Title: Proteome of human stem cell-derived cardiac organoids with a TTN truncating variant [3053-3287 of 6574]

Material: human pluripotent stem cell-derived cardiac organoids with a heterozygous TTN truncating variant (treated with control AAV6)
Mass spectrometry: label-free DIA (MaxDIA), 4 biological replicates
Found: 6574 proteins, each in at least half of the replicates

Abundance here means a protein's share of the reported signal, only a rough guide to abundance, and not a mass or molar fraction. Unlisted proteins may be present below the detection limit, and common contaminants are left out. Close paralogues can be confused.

3053. EXOC8  21 ppm
3054. PTRH2  20 ppm
3055. JPT2  20 ppm
3056. PRPF39  20 ppm
3057. HECTD1  20 ppm
3058. TBK1  20 ppm
3059. LLGL1  20 ppm
3060. RPS6KA1  20 ppm
3061. STAU1  20 ppm
3062. DDRGK1  20 ppm
3063. RPE  20 ppm
3064. CHI3L2  20 ppm, found in 3 of 4
3065. AKR1C1/AKR1C3/AKR1C2  20 ppm
3066. PAWR  20 ppm
3067. TAB1  20 ppm
3068. BMPR2  20 ppm
3069. UBE2A  20 ppm
3070. UBR3  20 ppm
3071. TTC38  20 ppm
3072. RBM25  20 ppm
3073. ATPAF2  20 ppm
3074. DMAC2L  20 ppm
3075. PAIP1  20 ppm
3076. ITGA5  20 ppm
3077. RAB33B  20 ppm
3078. CNOT1  20 ppm
3079. HERC4  20 ppm
3080. CCNY  20 ppm
3081. TFCP2  20 ppm
3082. POGLUT1  20 ppm
3083. RAVER1  20 ppm
3084. PLEKHO2  20 ppm
3085. PDZD11  20 ppm
3086. SLC16A1  20 ppm
3087. BTF3L4  20 ppm
3088. TUBA4A  20 ppm
3089. ALAD  20 ppm
3090. NCOA2  20 ppm
3091. TTC1  20 ppm
3092. MCU  20 ppm
3093. GRN  20 ppm
3094. ATL2  20 ppm
3095. DUT  20 ppm
3096. TWF1  20 ppm
3097. PLA2G15  20 ppm
3098. MED14  20 ppm
3099. CHAF1B  20 ppm
3100. TMA7/TMA7B  20 ppm
3101. MEIS2/MEIS1  20 ppm
3102. MRPL11  20 ppm
3103. RRAGA  20 ppm
3104. DGCR8  20 ppm
3105. FDX1  20 ppm
3106. ALDH16A1  20 ppm
3107. OPA3  20 ppm
3108. MIA3  20 ppm
3109. MRPL50  20 ppm
3110. SMARCC1  20 ppm
3111. LCMT1  20 ppm
3112. PTPRD  19 ppm
3113. GLE1  19 ppm
3114. UBE2E2/UBE2E3/UBE2E1  19 ppm
3115. VPS18  19 ppm
3116. CBFB  19 ppm
3117. MBNL1  19 ppm
3118. ATG16L1  19 ppm
3119. PPM1B  19 ppm
3120. BCAT1  19 ppm
3121. RCC1L  19 ppm
3122. THOC2  19 ppm
3123. PALS2  19 ppm
3124. MRPL22  19 ppm
3125. WNK1  19 ppm
3126. VPS8  19 ppm
3127. ANKRD28  19 ppm
3128. PDE6D  19 ppm
3129. CCDC51  19 ppm
3130. ATP6AP1  19 ppm
3131. PTGIS  19 ppm
3132. SPTLC1  19 ppm
3133. GEMIN5  19 ppm
3134. SAR1B  19 ppm
3135. RABGGTA  19 ppm
3136. ADAMTS9  19 ppm
3137. INPP5A  19 ppm
3138. UQCC3  19 ppm
3139. SDCBP  19 ppm
3140. ILVBL  19 ppm
3141. IKBKG  19 ppm
3142. LYRM7  19 ppm
3143. RABEP1  19 ppm
3144. CBR3  19 ppm
3145. PDXDC1  19 ppm
3146. FOXK2  19 ppm
3147. PKP1  19 ppm
3148. HERC2  19 ppm
3149. MRPS24  19 ppm
3150. MYO1D  19 ppm
3151. HSD17B11  19 ppm
3152. UPF2  19 ppm
3153. GTPBP6  19 ppm
3154. DSC2  19 ppm
3155. NUDT12  19 ppm
3156. CHMP1B  19 ppm
3157. FYCO1  19 ppm
3158. CSPG4  19 ppm
3159. AP1S2  19 ppm
3160. MYD88  19 ppm
3161. RER1  19 ppm
3162. TARS3  19 ppm
3163. POLA2  19 ppm
3164. CCS  19 ppm
3165. WDR82  19 ppm
3166. PAN2  19 ppm
3167. CNPY3  19 ppm
3168. ZMPSTE24  19 ppm
3169. RAB4A  19 ppm
3170. MAP4K3  19 ppm
3171. ZPR1  19 ppm
3172. WASL  19 ppm
3173. TSC22D4  19 ppm
3174. LSAMP  19 ppm
3175. PPP2R5E  19 ppm
3176. P3H1  19 ppm
3177. PM20D2  19 ppm
3178. CEMIP  19 ppm
3179. PDLIM4  19 ppm
3180. TARS2  19 ppm
3181. DPH5  19 ppm
3182. LRRC57  19 ppm
3183. CHMP3  19 ppm
3184. NBAS  19 ppm
3185. FAM98A  19 ppm
3186. EXOC6B  19 ppm
3187. SDF2L1  19 ppm
3188. PIGK  19 ppm
3189. HLCS  19 ppm
3190. RRBP1  19 ppm
3191. SRPRA  19 ppm
3192. CLUH  19 ppm
3193. TNPO3  19 ppm
3194. VPS13A  18 ppm
3195. L2HGDH  18 ppm
3196. GET4  18 ppm
3197. FAT1  18 ppm
3198. TIMM21  18 ppm
3199. SDHD  18 ppm
3200. NUDT19  18 ppm
3201. NFKB1  18 ppm
3202. GRWD1  18 ppm
3203. UCHL5  18 ppm
3204. SUN2  18 ppm
3205. NDUFAF1  18 ppm
3206. ERCC3  18 ppm
3207. VPS50  18 ppm
3208. ARFIP1  18 ppm
3209. TRMT5  18 ppm
3210. PRPSAP1  18 ppm
3211. CCDC124  18 ppm
3212. MIPEP  18 ppm
3213. MFSD10  18 ppm
3214. SCAMP2  18 ppm
3215. EXOSC4  18 ppm
3216. SORT1  18 ppm
3217. TRIM71  18 ppm
3218. INPP5F  18 ppm
3219. POLR1D  18 ppm
3220. NRDC  18 ppm
3221. ABCD3  18 ppm
3222. TIMMDC1  18 ppm
3223. FBXO22  18 ppm
3224. RNF20  18 ppm
3225. NUP153  18 ppm
3226. SGSH  18 ppm
3227. YME1L1  18 ppm
3228. CAV2  18 ppm
3229. ARGLU1  18 ppm
3230. DNAAF10  18 ppm
3231. MAPK8  18 ppm
3232. RHOG  18 ppm
3233. EXOSC1  18 ppm
3234. KPNA3  18 ppm
3235. MRPL27  18 ppm
3236. CDC34  18 ppm
3237. U2SURP  18 ppm
3238. PITHD1  18 ppm
3239. KDM3B  18 ppm
3240. PYCR2  18 ppm
3241. LSM14A  18 ppm
3242. FMR1  18 ppm
3243. NAGLU  18 ppm
3244. DNAJC6  18 ppm
3245. ATPAF1  18 ppm
3246. NPEPL1  18 ppm
3247. MRPS15  18 ppm
3248. PSMG1  18 ppm
3249. H6PD  18 ppm
3250. BPHL  18 ppm
3251. LAS1L  18 ppm
3252. MKKS  18 ppm
3253. RPP40  18 ppm
3254. COTL1  18 ppm
3255. IRF3  18 ppm
3256. VPS4B  18 ppm
3257. LBR  18 ppm
3258. LYAR  18 ppm
3259. NUP133  18 ppm
3260. SLIT2  18 ppm
3261. GNL2  18 ppm
3262. ATRX  18 ppm
3263. PDCD2L  18 ppm
3264. TTC5  18 ppm
3265. HIKESHI  18 ppm
3266. RIMOC1  18 ppm
3267. APPL2  18 ppm
3268. DHX16  18 ppm
3269. STK38  18 ppm
3270. MAN2A1  17 ppm
3271. TACC2  17 ppm
3272. EFNB1  17 ppm
3273. AKAP17A  17 ppm
3274. GGPS1  17 ppm
3275. NUP50  17 ppm
3276. PPP2R5B  17 ppm
3277. SMAP1  17 ppm
3278. UHRF2  17 ppm
3279. PKIA  17 ppm
3280. KDM1B  17 ppm
3281. GPX8  17 ppm
3282. DNAJB5  17 ppm
3283. KIF3B  17 ppm
3284. POLDIP3  17 ppm
3285. DNPEP  17 ppm
3286. PRKACB  17 ppm
3287. RAPH1  17 ppm